Glycine max GLYMA_18G196000 (acetyl-CoA carboxytransferase)

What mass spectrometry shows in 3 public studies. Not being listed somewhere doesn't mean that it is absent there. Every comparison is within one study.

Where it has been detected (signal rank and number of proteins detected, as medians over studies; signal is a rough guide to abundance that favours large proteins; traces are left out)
• alternative protein food [rank 1800 of 4300 (1 study)]
• leaf [rank 2100 of 4500 (2 studies, 1000 to 3200)]

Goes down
• first trifoliate leaves of soybean (Williams 82) seedlings grown hydroponically | low phosphate vs high phosphate | quantified only in High phosphate (n=3)